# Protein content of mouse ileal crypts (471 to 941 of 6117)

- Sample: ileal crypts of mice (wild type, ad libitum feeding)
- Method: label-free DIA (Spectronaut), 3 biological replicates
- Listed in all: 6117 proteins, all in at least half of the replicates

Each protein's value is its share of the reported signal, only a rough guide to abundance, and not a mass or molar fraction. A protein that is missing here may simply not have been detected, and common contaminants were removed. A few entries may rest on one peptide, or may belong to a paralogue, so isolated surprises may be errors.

rank	gene	amount (%)
471	Rps24	0.033
472	Ndufa8	0.033
473	Psma1	0.033
474	Akr1b1	0.033
475	Srpk1	0.033
476	Eif3b	0.033
477	Itga6	0.033
478	Rps28	0.033
479	Lman1	0.033
480	Gstp1	0.033
481	Ckb	0.033
482	Mapk1	0.033
483	Tardbp	0.033
484	Rnpep	0.033
485	Pde4dip	0.032
486	Pstpip2	0.032
487	Rnps1	0.032
488	Cenpv	0.032
489	Ddb1	0.032
490	Gfus	0.032
491	Acy3	0.032
492	Alg5	0.032
493	Rars1	0.032
494	Dynll2	0.032
495	Cct5	0.032
496	Psmc2	0.032
497	Pccb	0.032
498	Pcna	0.032
499	Cct7	0.032
500	Ufl1	0.032
501	Vdac3	0.032
502	Rtcb	0.032
503	Rps6	0.032
504	Eif3c	0.032
505	Rtn4	0.032
506	Rbm39	0.032
507	Tecr	0.031
508	Sec61g	0.031
509	Acads	0.031
510	Ewsr1	0.031
511	Lonp1	0.031
512	Gsdmc3	0.031
513	Sf3b1	0.031
514	Ndufb4	0.031
515	Myh10	0.031
516	Pck2	0.031
517	Psma7	0.031
518	Txndc12	0.031
519	Rpl26	0.031
520	Atp1a3	0.031
521	Sdhb	0.031
522	Scp2	0.031
523	Snrnp70	0.031
524	Lrpprc	0.031
525	Trap1	0.031
526	Npc1l1	0.031
527	Ndufb2	0.03
528	Prdx5	0.03
529	Cand1	0.03
530	Aifm1	0.03
531	Coro2a	0.03
532	Pdia2	0.03
533	Ruvbl2	0.03
534	Pomgnt1	0.03
535	Ndufb8	0.03
536	Rcc1	0.03
537	Lgals9	0.03
538	Plp2	0.03
539	Tm9sf4	0.03
540	Clta	0.03
541	Ndufv2	0.03
542	Ap1b1	0.03
543	Cdc42	0.03
544	Grpel2	0.03
545	Ctsb	0.03
546	Sptbn1	0.03
547	Sec11c	0.03
548	Rab18	0.03
549	Celf1	0.03
550	Cisd1	0.03
551	Pttg1ip	0.029
552	Idh1	0.029
553	Impa1	0.029
554	Nucb1	0.029
555	Ywhah	0.029
556	Rps26	0.029
557	Ahcy	0.029
558	Nop56	0.029
559	Etfdh	0.029
560	Lcp1	0.029
561	Ywhab	0.029
562	Pmm2	0.029
563	Dhx15	0.029
564	Eif3a	0.029
565	Arhgap1	0.029
566	Txnl1	0.029
567	Defa9	0.028
568	Gfral	0.028
569	Slc25a10	0.028
570	Tgm2	0.028
571	Jchain	0.028
572	Cd302	0.028
573	Psmb8	0.028
574	C1qbp	0.028
575	Sri	0.028
576	Nme2	0.028
577	Anxa5	0.028
578	Dnajb12	0.028
579	Tmed4	0.028
580	Gsr	0.028
581	Me2	0.028
582	Bub3	0.028
583	Vat1	0.028
584	Psmb6	0.028
585	Cpt2	0.028
586	Park7	0.028
587	Bdh1	0.027
588	Mpdu1	0.027
589	Tbc1d15	0.027
590	Atp2b4	0.027
591	Ranbp1	0.027
592	Cggbp1	0.027
593	Kifbp	0.027
594	S100a10	0.027
595	Trim28	0.027
596	Pgk1	0.027
597	Ddx21	0.027
598	Mmut	0.027
599	Nomo1	0.027
600	H1-3	0.027
601	S100a6	0.027
602	Mrps18a	0.027
603	Mcm7	0.027
604	Rps27l	0.027
605	Acadl	0.027
606	Erp29	0.026
607	Ctsd	0.026
608	Ufm1	0.026
609	Dync1h1	0.026
610	Iars1	0.026
611	Ndufa12	0.026
612	Rnh1	0.026
613	Decr1	0.026
614	Copb1	0.026
615	Eif4b	0.026
616	Gpa33	0.026
617	Pycr3	0.026
618	Snrpb/Snrpn	0.026
619	Apmap	0.026
620	Ube2m	0.026
621	Tcp1	0.026
622	Rps23	0.026
623	Atad1	0.026
624	Rpl36	0.026
625	Nup85	0.026
626	Aoc1	0.026
627	Defa24	0.026
628	Hsd17b11	0.026
629	Hint1	0.026
630	Samm50	0.026
631	Eif3h	0.026
632	Coro1a	0.026
633	Reg3b	0.026
634	B4galt1	0.026
635	Sdr39u1	0.026
636	Uba1	0.026
637	Calu	0.026
638	Arpc1b	0.026
639	Txndc17	0.026
640	Fubp1	0.026
641	Wars1	0.025
642	Nsf	0.025
643	Shq1	0.025
644	Tnni2	0.025
645	Ces2a	0.025
646	Sec22b	0.025
647	Rac1	0.025
648	Hspa4	0.025
649	Tagln	0.025
650	Eftud2	0.025
651	Grn	0.025
652	Akr1a1	0.025
653	Capn1	0.025
654	Acadvl	0.025
655	Atp5f1e	0.025
656	Rtn4ip1	0.025
657	Itgb4	0.025
658	Hnrnph2	0.025
659	Hadh	0.025
660	Abca3	0.025
661	Fbp2	0.025
662	Nf1	0.025
663	Slc12a2	0.025
664	Sumo1	0.025
665	Smg1	0.025
666	Snu13	0.025
667	Aldh2	0.025
668	Svil	0.025
669	Defa26	0.025
670	Suox	0.025
671	Pnp	0.025
672	Ndufb3	0.025
673	Uqcr10	0.025
674	Anxa11	0.025
675	Ivd	0.024
676	Gzma	0.024
677	Hint2	0.024
678	Abracl	0.024
679	Mcm3	0.024
680	Ndufa10	0.024
681	Ndufb5	0.024
682	Stip1	0.024
683	Fh	0.024
684	Mrpl12	0.024
685	Ncln	0.024
686	Arg2	0.024
687	Gpd1	0.024
688	Cyb5r3	0.024
689	Gdi2	0.024
690	Shmt1	0.024
691	Cldn7	0.024
692	Comt	0.024
693	Pebp1	0.024
694	Nasp	0.024
695	Manf	0.024
696	Eif4g1	0.024
697	Acaa1a	0.024
698	Srrt	0.023
699	Nup210	0.023
700	H3c2	0.023
701	Pgam1	0.023
702	Gng12	0.023
703	Phgdh	0.023
704	Hsd17b10	0.023
705	Metap2	0.023
706	Lsm3	0.023
707	Ostc	0.023
708	Uqcc3	0.023
709	Ndufs2	0.023
710	Eef1a1	0.023
711	Gna11	0.023
712	H3-5/H3-3a	0.023
713	Cyp4f14	0.023
714	Selenom	0.023
715	Lgals3	0.023
716	Snrpf	0.023
717	Rab27a	0.023
718	Rad23b	0.023
719	Ddx17	0.023
720	Pdcd6ip	0.023
721	Prkcsh	0.023
722	Golm1	0.023
723	Rcc2	0.023
724	Serpinb1b	0.023
725	Dnaja2	0.023
726	Cldn3	0.023
727	Rps27a	0.023
728	Cdipt	0.023
729	Gpd1l	0.023
730	Smarca5	0.023
731	Dhrs7	0.023
732	Rab2a	0.023
733	Psma5	0.023
734	Acadm	0.023
735	Psma4	0.023
736	Alb	0.022
737	Snx3	0.022
738	Galnt12	0.022
739	Adh5	0.022
740	Iqgap1	0.022
741	Gata4	0.022
742	Kif5c	0.022
743	Ide	0.022
744	Impdh2	0.022
745	Glo1	0.022
746	Mep1b	0.022
747	Emc1	0.022
748	Cept1	0.022
749	Arf5	0.022
750	Ankrd33b	0.022
751	Atp6v0d1	0.022
752	Apoo	0.022
753	Reep6	0.022
754	Timm9	0.022
755	Nptx2	0.022
756	Ddx3x	0.022
757	Nudc	0.022
758	Nipsnap1	0.022
759	Hprt1	0.022
760	Fat3	0.022
761	Eif4a1	0.022
762	F11r	0.022
763	Ilkap	0.022
764	Acp6	0.022
765	Ndufa2	0.022
766	Hspa2	0.022
767	Copg1	0.022
768	Tmsb4x	0.022
769	Ugdh	0.022
770	Actn1	0.022
771	Ptms	0.022
772	Lin7c	0.022
773	Hmga1	0.021
774	Fmo5	0.021
775	Klk1b8/Klk1b26	0.021
776	Slc51b	0.021
777	Mthfd1l	0.021
778	Kars1	0.021
779	Dpep1	0.021
780	Gart	0.021
781	Iah1	0.021
782	Snrpd2	0.021
783	Chchd3	0.021
784	Mia3	0.021
785	Hnrnpab	0.021
786	Qsox1	0.021
787	Coa3	0.021
788	Wdr1	0.021
789	P01783	0.021
790	Api5	0.021
791	Ube2i	0.021
792	Atp5mg	0.021
793	Ywhag	0.021
794	Ahsa1	0.021
795	Pgrmc1	0.021
796	Mat2a	0.021
797	Cat	0.021
798	Ywhaq	0.021
799	Mrps7	0.021
800	Tlr13	0.021
801	Rbm47	0.021
802	Srsf7	0.021
803	Pdlim5	0.02
804	Kif16b	0.02
805	Pcca	0.02
806	Csnk1a1	0.02
807	Rpl22l1	0.02
808	Tapbp	0.02
809	Cdc5l	0.02
810	Abat	0.02
811	Mybbp1a	0.02
812	Matr3	0.02
813	Rwdd4	0.02
814	Rbbp4	0.02
815	Ppp1r1b	0.02
816	Tagln2	0.02
817	Cbr1	0.02
818	Lima1	0.02
819	Sf3a1	0.02
820	Psmb1	0.02
821	Rbm3	0.02
822	Tars1	0.02
823	Glrx	0.02
824	Larp1	0.02
825	Cnpy2	0.02
826	Lars1	0.02
827	Ist1	0.02
828	Anapc11	0.02
829	Hsd17b12	0.02
830	Fkbp1a	0.02
831	Eif2a	0.02
832	Ppox	0.02
833	Aldh3a2	0.02
834	Dctn2	0.02
835	Ap2b1	0.02
836	Glg1	0.02
837	Derl1	0.02
838	Copz1	0.02
839	Dld	0.02
840	Hic2	0.02
841	Eif5	0.02
842	Eif5a	0.02
843	Farsb	0.02
844	Casp7	0.02
845	Timm50	0.02
846	Smc2	0.019
847	Mapk13	0.019
848	Ap2s1	0.019
849	Gipc2	0.019
850	Scamp4	0.019
851	Rfk	0.019
852	Dnpep	0.019
853	Kpnb1	0.019
854	Sqor	0.019
855	Tjp2	0.019
856	Ifi30	0.019
857	Pafah1b3	0.019
858	Ptma	0.019
859	Atp1a4	0.019
860	Tomm70	0.019
861	Gnl2	0.019
862	Prkar2a	0.019
863	Hnf4a	0.019
864	Wdr70	0.019
865	Prpf8	0.019
866	Slc25a1	0.019
867	Psmc1	0.019
868	Rab11b	0.019
869	Gnaq	0.019
870	Sec31a	0.019
871	Ssrp1	0.019
872	Casp1	0.019
873	Gars1	0.019
874	Tpr	0.019
875	Rpl32	0.019
876	Klk1	0.019
877	Sec61a1	0.019
878	Gpx1	0.019
879	Rab25	0.019
880	Lap3	0.019
881	Mtnd4	0.019
882	Tmod3	0.019
883	Tmem86b	0.019
884	Plekha6	0.019
885	Bpnt1	0.019
886	Tkfc	0.019
887	St13	0.019
888	Eif6	0.019
889	Abcf1	0.019
890	Atp5mf	0.019
891	Cisd2	0.019
892	Kif5b	0.019
893	Cdk5rap3	0.019
894	Dhrs7b	0.019
895	Aimp1	0.019
896	Arf4	0.018
897	Cct2	0.018
898	Dhrs4	0.018
899	Pdlim2	0.018
900	Lclat1	0.018
901	Spr	0.018
902	Stat1	0.018
903	Ndufb9	0.018
904	Aldh6a1	0.018
905	Tln1	0.018
906	Sacm1l	0.018
907	Pak2	0.018
908	Arpc2	0.018
909	Lypla1	0.018
910	Rps5	0.018
911	Clpx	0.018
912	Ilf2	0.018
913	Nt5c	0.018
914	Sod2	0.018
915	Ppcs	0.018
916	Lmnb2	0.018
917	Elapor1	0.018
918	Caprin1	0.018
919	Fyttd1	0.018
920	Por	0.018
921	Ddx39b	0.018
922	Nap1l4	0.018
923	Pklr	0.018
924	Atp6v1b2	0.018
925	Mat2b	0.018
926	Hdhd3	0.018
927	Cc2d1a	0.018
928	Psmd14	0.018
929	Sars1	0.018
930	Stn1	0.018
931	Mccc1	0.018
932	Endog	0.018
933	Hars1	0.018
934	Mrps28	0.018
935	Mtx1	0.018
936	Polr1e	0.018
937	Esd	0.018
938	Pcbp2	0.018
939	Slc25a22	0.018
940	Mta2	0.018
941	Atp13a1	0.018